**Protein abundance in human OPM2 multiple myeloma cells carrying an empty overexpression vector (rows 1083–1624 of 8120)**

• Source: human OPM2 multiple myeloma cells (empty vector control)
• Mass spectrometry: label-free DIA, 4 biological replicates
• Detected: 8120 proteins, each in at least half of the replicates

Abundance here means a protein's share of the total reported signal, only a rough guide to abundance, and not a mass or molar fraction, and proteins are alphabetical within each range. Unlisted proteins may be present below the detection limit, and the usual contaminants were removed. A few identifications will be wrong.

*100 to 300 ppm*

| Gene name | Accession |
| --- | --- |
| ABCE1 | P61221 |
| ABCF2 | Q9UG63 |
| ACAA2 | P42765 |
| ACOT13 | Q9NPJ3 |
| ADI1 | Q9BV57 |
| ADISSP | Q9GZN8 |
| ADRM1 | Q16186 |
| AKR1E2 | Q96JD6 |
| ALKBH2 | Q6NS38 |
| ANKH | Q9HCJ1 |
| ANXA4 | P09525 |
| AP1B1 | Q10567 |
| AP2A1 | O95782 |
| AP3B1 | O00203 |
| APEH | P13798 |
| APMAP | Q9HDC9 |
| ARHGAP18 | Q8N392 |
| ARL3 | P36405 |
| ARL6IP5 | O75915 |
| ARPP19 | P56211 |
| ASF1A | Q9Y294 |
| ATAD1 | Q8NBU5 |
| ATOX1 | O00244 |
| ATP5ME | P56385 |
| ATP5MF-PTCD1 | G3V325 |
| ATP6V0D1 | P61421 |
| BID | P55957 |
| BST2 | Q10589 |
| BTF3L4 | Q96K17 |
| BZW1 | Q7L1Q6 |
| C4A | P0C0L4 |
| CAPN2 | P17655 |
| CARHSP1 | Q9Y2V2 |
| CARS1 | P49589 |
| CASP3 | P42574 |
| CAST | P20810 |
| CAT | P04040 |
| CDK11B | P21127 |
| CDK6 | Q00534 |
| CELF1 | Q92879 |
| CFDP1 | Q9UEE9 |
| CIAO1 | O76071 |
| CISD1 | Q9NZ45 |
| CLIC4 | Q9Y696 |
| CLPP | Q16740 |
| CMC2 | Q9NRP2 |
| COA4 | Q9NYJ1 |
| COPE | O14579 |
| COPS3 | Q9UNS2 |
| COPS4 | Q9BT78 |
| COPS8 | Q99627 |
| CORO1C | Q9ULV4 |
| COX6C | P09669 |
| COX7A2 | P14406 |
| CRKL | P46109 |
| CRTAP | O75718 |
| CSTF2 | P33240 |
| CSTF2T | Q9H0L4 |
| CTBP1 | Q13363 |
| DARS2 | Q6PI48 |
| DBN1 | Q16643 |
| DCAF8 | Q5TAQ9 |
| DCK | P27707 |
| DDAH2 | O95865 |
| DDX18 | Q9NVP1 |
| DDX46 | Q7L014 |
| DENND2A | Q9ULE3 |
| DPP3 | Q9NY33 |
| DTYMK | P23919 |
| DYNC1LI1 | Q9Y6G9 |
| ECHS1 | P30084 |
| ECPAS | Q5VYK3 |
| EFHD2 | Q96C19 |
| EIF2A | Q9BY44 |
| EIF4G2 | P78344 |
| EIF4G3 | O43432 |
| EIF5 | P55010 |
| ENOPH1 | Q9UHY7 |
| ESYT1 | Q9BSJ8 |
| EXOSC6 | Q5RKV6 |
| FAM98B | Q52LJ0 |
| FGD3 | Q5JSP0 |
| FIP1L1 | Q6UN15 |
| FKBP3 | Q00688 |
| FKBP5 | Q13451 |
| FKBP8 | Q14318 |
| FXR1 | P51114 |
| G6PD | P11413 |
| GAS2 | O43903 |
| GATAD2B | Q8WXI9 |
| GATM | P50440 |
| GGH | Q92820 |
| GNL3 | Q9BVP2 |
| GORASP2 | Q9H8Y8 |
| GSTK1 | Q9Y2Q3 |
| GYS1 | P13807 |
| H1-10 | Q92522 |
| HARS1 | P12081 |
| HDGFL2 | Q7Z4V5 |
| HGS | O14964 |
| HIBADH | P31937 |
| HLA-C | P10321 |
| HSD17B12 | Q53GQ0 |
| HSD17B4 | P51659 |
| HSP90AB4P | Q58FF6 |
| HSPA14 | Q0VDF9 |
| HSPH1 | Q92598 |
| IDE | P14735 |
| IPO9 | Q96P70 |
| IRF3 | Q14653 |
| ITPK1 | Q13572 |
| KBTBD11 | O94819 |
| KDM1A | O60341 |
| KIF3B | O15066 |
| KPNA6 | O60684 |
| KRT8 | P05787 |
| LAMP1 | P11279 |
| LRRC47 | Q8N1G4 |
| LSM1 | O15116 |
| LYPLA2 | O95372 |
| MACROD1 | Q9BQ69 |
| MAGEA4 | P43358 |
| MAP2K1 | Q02750 |
| MAP2K2 | P36507 |
| MCMBP | Q9BTE3 |
| MCTS1 | Q9ULC4 |
| MESD | Q14696 |
| MPHOSPH10 | O00566 |
| MPI | P34949 |
| MSH6 | P52701 |
| MSI2 | Q96DH6 |
| MTDH | Q86UE4 |
| MTREX | P42285 |
| MYBBP1A | Q9BQG0 |
| MYCBP | Q99417 |
| NAA50 | Q9GZZ1 |
| NACC1 | Q96RE7 |
| NAE1 | Q13564 |
| NAPA | P54920 |
| NCBP1 | Q09161 |
| NDUFA9 | Q16795 |
| NDUFS1 | P28331 |
| NDUFS3 | O75489 |
| NDUFV1 | P49821 |
| NECAP2 | Q9NVZ3 |
| NELFE | P18615 |
| NFATC2IP | Q8NCF5 |
| NIBAN1 | Q9BZQ8 |
| NIPSNAP1 | Q9BPW8 |
| NMT1 | P30419 |
| NOC2L | Q9Y3T9 |
| NOL11 | Q9H8H0 |
| NOMO1 | Q15155 |
| NOP10 | Q9NPE3 |
| NOP14 | P78316 |
| NOP2 | P46087 |
| NPLOC4 | Q8TAT6 |
| NPM3 | O75607 |
| NUBP2 | Q9Y5Y2 |
| NUP153 | P49790 |
| NUP50 | Q9UKX7 |
| OAT | P04181 |
| OGA | O60502 |
| OTUB1 | Q96FW1 |
| OXSR1 | O95747 |
| PAIP2 | Q9BPZ3 |
| PAPSS1 | O43252 |
| PBK | Q96KB5 |
| PDCD10 | Q9BUL8 |
| PGAM5 | Q96HS1 |
| PGLS | O95336 |
| PHGDH | O43175 |
| PITPNB | P48739 |
| PKP2 | Q99959 |
| PLBD2 | Q8NHP8 |
| PLIN3 | O60664 |
| PLPBP | O94903 |
| PMM2 | O15305 |
| PNPT1 | Q8TCS8 |
| POLR2A | P24928 |
| POLR2B | P30876 |
| POLR2E | P19388 |
| POLR2H | P52434 |
| PPP1R7 | Q15435 |
| PPP5C | P53041 |
| PPP6R3 | Q5H9R7 |
| PPT1 | P50897 |
| PRKACA | P17612 |
| PRKAR2A | P13861 |
| PRMT5 | O14744 |
| PRPF31 | Q8WWY3 |
| PRPF4 | O43172 |
| PRPF40A | O75400 |
| PRPF6 | O94906 |
| PRRC2C | Q9Y520 |
| PSMD12 | O00232 |
| PSMD9 | O00233 |
| PTMA | P06454 |
| PTPA | Q15257 |
| PUS1 | Q9Y606 |
| PYGB | P11216 |
| QDPR | P09417 |
| RAB14 | P61106 |
| RAB18 | Q9NP72 |
| RAB5C | P51148 |
| RABEP2 | Q9H5N1 |
| RABIF | P47224 |
| RAD23A | P54725 |
| RAE1 | P78406 |
| RANGAP1 | P46060 |
| RAP1B | P61224 |
| RBM12 | Q9NTZ6 |
| RBX1 | P62877 |
| RCN1 | Q15293 |
| RECQL | P46063 |
| RELA | Q04206 |
| REXO2 | Q9Y3B8 |
| RFC5 | P40937 |
| RNPEP | Q9H4A4 |
| RPRD2 | Q5VT52 |
| RRBP1 | Q9P2E9 |
| RRP12 | Q5JTH9 |
| RXRB | P28702 |
| SDC1 | P18827 |
| SDF2L1 | Q9HCN8 |
| SEC24C | P53992 |
| SEPHS1 | P49903 |
| SF3A2 | Q15428 |
| SH3GLB2 | Q9NR46 |
| SLC7A5 | Q01650 |
| SMARCA4 | P51532 |
| SMARCC2 | Q8TAQ2 |
| SMARCE1 | Q969G3 |
| SMC3 | Q9UQE7 |
| SMC4 | Q9NTJ3 |
| SMU1 | Q2TAY7 |
| SNRNP200 | O75643 |
| SNRPB2 | P08579 |
| SNX3 | O60493 |
| SORD | Q00796 |
| SPCS1 | Q9Y6A9 |
| SRP19 | P09132 |
| SRP68 | Q9UHB9 |
| SRP72 | O76094 |
| SRPRA | P08240 |
| SRPRB | Q9Y5M8 |
| SRSF5 | Q13243 |
| STBD1 | O95210 |
| STK26 | Q9P289 |
| STT3A | P46977 |
| SUMF2 | Q8NBJ7 |
| SUPT4H1 | P63272 |
| SYNGR2 | O43760 |
| TCOF1 | Q13428 |
| TES | Q9UGI8 |
| THOC3 | Q96J01 |
| THUMPD1 | Q9NXG2 |
| TIA1 | P31483 |
| TIMM8A | O60220 |
| TLE3 | Q04726 |
| TM9SF3 | Q9HD45 |
| TMC6 | Q7Z403 |
| TMED9 | Q9BVK6 |
| TNPO3 | Q9Y5L0 |
| TOE1 | Q96GM8 |
| TOMM20 | Q15388 |
| TOMM22 | Q9NS69 |
| TPP2 | P29144 |
| TPR | P12270 |
| TRIP10 | Q15642 |
| TRIR | Q9BQ61 |
| TSR1 | Q2NL82 |
| TTC1 | Q99614 |
| U2SURP | O15042 |
| UBE2E2 | Q96LR5 |
| UBE2Q1 | Q7Z7E8 |
| UBL5 | Q9BZL1 |
| UBQLN2 | Q9UHD9 |
| UBR7 | Q8N806 |
| UBXN1 | Q04323 |
| UCK2 | Q9BZX2 |
| UGGT1 | Q9NYU2 |
| UQCRC1 | P31930 |
| UQCRFS1 | P47985 |
| UQCRH | P07919 |
| VASP | P50552 |
| VDAC3 | Q9Y277 |
| VPS29 | Q9UBQ0 |
| WBP11 | Q9Y2W2 |
| WDR12 | Q9GZL7 |
| WDR77 | Q9BQA1 |
| XRCC1 | P18887 |
| XRN1 | Q8IZH2 |
| XRN2 | Q9H0D6 |
| YTHDC2 | Q9H6S0 |
| ZC3H11A | O75152 |
| ZNF595 | Q8IYB9 |

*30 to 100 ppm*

| Gene | Accession |
| --- | --- |
| AASDHPPT | Q9NRN7 |
| ACBD3 | Q9H3P7 |
| ACIN1 | Q9UKV3 |
| ACOT8 | O14734 |
| ACTR1A | P61163 |
| ADD1 | P35611 |
| AGFG1 | P52594 |
| AHCYL1 | O43865 |
| AKR7A2 | O43488 |
| ALDH16A1 | Q8IZ83 |
| AP1M1 | Q9BXS5 |
| APOBEC3B | Q9UH17 |
| ARHGAP4 | P98171 |
| ATG3 | Q9NT62 |
| ATL3 | Q6DD88 |
| ATXN10 | Q9UBB4 |
| BAG6 | P46379 |
| BCAS2 | O75934 |
| BCAT2 | O15382 |
| BCCIP | Q9P287 |
| BLVRA | P53004 |
| BMI1 | P35226 |
| BMS1 | Q14692 |
| BPNT1 | O95861 |
| CAB39L | Q9H9S4 |
| CBX1 | P83916 |
| CCAR1 | Q8IX12 |
| CCDC18 | Q5T9S5 |
| CCS | O14618 |
| CD44 | P16070 |
| CD47 | Q08722 |
| CD74 | P04233 |
| CHCHD3 | Q9NX63 |
| CHERP | Q8IWX8 |
| CIT | O14578 |
| CKAP5 | Q14008 |
| CKB | P12277 |
| CKS1B | P61024 |
| CLINT1 | Q14677 |
| CNBP | P62633 |
| COPS7B | Q9H9Q2 |
| CPSF2 | Q9P2I0 |
| CSDE1 | O75534 |
| CSNK1A1 | P48729 |
| CSTF3 | Q12996 |
| CTAG2 | O75638 |
| DCTN1 | Q14203 |
| DDX19A | Q9NUU7 |
| DDX42 | Q86XP3 |
| DENR | O43583 |
| DHFR | P00374 |
| DHPS | P49366 |
| DIABLO | Q9NR28 |
| DIAPH1 | O60610 |
| DNAJC2 | Q99543 |
| DNPEP | Q9ULA0 |
| DPM1 | O60762 |
| DRG1 | Q9Y295 |
| DST | Q03001 |
| DYNC1I2 | Q13409 |
| EIF3H | O15372 |
| EIF3M | Q7L2H7 |
| ELAC2 | Q9BQ52 |
| ENO3 | P13929 |
| ETNK1 | Q9HBU6 |
| EXOSC3 | Q9NQT5 |
| EXOSC8 | Q96B26 |
| FAH | P16930 |
| FAM50A | Q14320 |
| FDFT1 | P37268 |
| FGFR3 | P22607 |
| FLII | Q13045 |
| GAA | P10253 |
| GABARAPL2 | P60520 |
| GALK1 | P51570 |
| GLRX5 | Q86SX6 |
| GLS | O94925 |
| GNAS | P63092 |
| GNPDA1 | P46926 |
| GPATCH4 | Q5T3I0 |
| GRHPR | Q9UBQ7 |
| GRSF1 | Q12849 |
| GSTO1 | P78417 |
| GTF2F2 | P13984 |
| H1-3 | P16402 |
| HAT1 | O14929 |
| HDLBP | Q00341 |
| HEBP2 | Q9Y5Z4 |
| HEXA | P06865 |
| HMGCS1 | Q01581 |
| HOOK3 | Q86VS8 |
| HPDL | Q96IR7 |
| HUWE1 | Q7Z6Z7 |
| IDH3B | O43837 |
| IGBP1 | P78318 |
| IPO4 | Q8TEX9 |
| IQGAP2 | Q13576 |
| IRF2BP2 | Q7Z5L9 |
| ISOC1 | Q96CN7 |
| IST1 | P53990 |
| KLC1 | Q07866 |
| KPNA3 | O00505 |
| LAMTOR1 | Q6IAA8 |
| LAMTOR3 | Q9UHA4 |
| LIMD1 | Q9UGP4 |
| LIPA | P38571 |
| LRRC40 | Q9H9A6 |
| LSM14A | Q8ND56 |
| LSS | P48449 |
| LUC7L3 | O95232 |
| M6PR | P20645 |
| MAGEC1 | O60732 |
| MAPK3 | P27361 |
| MAST3 | O60307 |
| MDN1 | Q9NU22 |
| MIX23 | Q4VC31 |
| MLEC | Q14165 |
| MOB1B | Q7L9L4 |
| MTCH2 | Q9Y6C9 |
| MVD | P53602 |
| MYO9B | Q13459 |
| NAA10 | P41227 |
| NBN | O60934 |
| NCBP2 | P52298 |
| NCEH1 | Q6PIU2 |
| NCOA5 | Q9HCD5 |
| NDUFA12 | Q9UI09 |
| NDUFA2 | O43678 |
| NDUFAF2 | Q8N183 |
| NDUFAF3 | Q9BU61 |
| NDUFB10 | O96000 |
| NDUFS6 | O75380 |
| NDUFS7 | O75251 |
| NECTIN1 | Q15223 |
| NKTR | P30414 |
| NOB1 | Q9ULX3 |
| NRAS | P01111 |
| NRDC | O43847 |
| NUMB | P49757 |
| NUP155 | O75694 |
| NUP205 | Q92621 |
| NUP35 | Q8NFH5 |
| NUP54 | Q7Z3B4 |
| NUP62 | P37198 |
| NUP88 | Q99567 |
| NUP98 | P52948 |
| OCIAD1 | Q9NX40 |
| OGDH | Q02218 |
| OGT | O15294 |
| OPA1 | O60313 |
| OSTF1 | Q92882 |
| PAF1 | Q8N7H5 |
| PAFAH1B3 | Q15102 |
| PDAP1 | Q13442 |
| PDIA5 | Q14554 |
| PFDN4 | Q9NQP4 |
| PGM1 | P36871 |
| PGRMC2 | O15173 |
| PLOD3 | O60568 |
| POFUT1 | Q9H488 |
| POGZ | Q7Z3K3 |
| POLDIP3 | Q9BY77 |
| POLE3 | Q9NRF9 |
| POLR1C | O15160 |
| POLR2K | P53803 |
| PPID | Q08752 |
| PPIF | P30405 |
| PPIP5K2 | O43314 |
| PPME1 | Q9Y570 |
| PPP3CA | Q08209 |
| PRPF3 | O43395 |
| PSIP1 | O75475 |
| PSMF1 | Q92530 |
| PYCR3 | Q53H96 |
| QKI | Q96PU8 |
| RAB35 | Q15286 |
| RAB3D | O95716 |
| RAC1 | P63000 |
| RANBP3 | Q9H6Z4 |
| RBM10 | P98175 |
| RFC4 | P35249 |
| RGPD3 | A6NKT7 |
| RIC8A | Q9NPQ8 |
| RING1 | Q06587 |
| RNASEH2C | Q8TDP1 |
| RNMT | O43148 |
| RPRD1A | Q96P16 |
| RRS1 | Q15050 |
| RSU1 | Q15404 |
| SAMHD1 | Q9Y3Z3 |
| SARS1 | P49591 |
| SCO1 | O75880 |
| SEC16A | O15027 |
| SEPTIN6 | Q14141 |
| SERPINB9 | P50453 |
| SERPINH1 | P50454 |
| SH3BGRL | O75368 |
| SLC25A11 | Q02978 |
| SLIRP | Q9GZT3 |
| SMARCA2 | P51531 |
| SMARCA5 | O60264 |
| SMCHD1 | A6NHR9 |
| SMN1 | Q16637 |
| SNW1 | Q13573 |
| SNX2 | O60749 |
| SPCS2 | Q15005 |
| SPN | P16150 |
| SRRM1 | Q8IYB3 |
| SSR3 | Q9UNL2 |
| SUCLG2 | Q96I99 |
| SYAP1 | Q96A49 |
| TARS2 | Q9BW92 |
| TBC1D9B | Q66K14 |
| TECR | Q9NZ01 |
| TERF2 | Q15554 |
| TFAM | Q00059 |
| TFG | Q92734 |
| THOC1 | Q96FV9 |
| THYN1 | Q9P016 |
| TIMM44 | O43615 |
| TM9SF2 | Q99805 |
| TM9SF4 | Q92544 |
| TOR1AIP1 | Q5JTV8 |
| TRIM24 | O15164 |
| TRIM25 | Q14258 |
| TRIP13 | Q15645 |
| TSNAX | Q99598 |
| TWF2 | Q6IBS0 |
| UBE2Z | Q9H832 |
| UBFD1 | O14562 |
| UFL1 | O94874 |
| UMPS | P11172 |
| UQCRC2 | P22695 |
| UQCRQ | O14949 |
| UROD | P06132 |
| USP9X | Q93008 |
| VAMP3 | Q15836 |
| VPS28 | Q9UK41 |
| WDR43 | Q15061 |
| WDR82 | Q6UXN9 |
| XPO5 | Q9HAV4 |
| ZC3H15 | Q8WU90 |
| ZNF706 | Q9Y5V0 |
| ZNHIT3 | Q15649 |
| ZRANB2 | O95218 |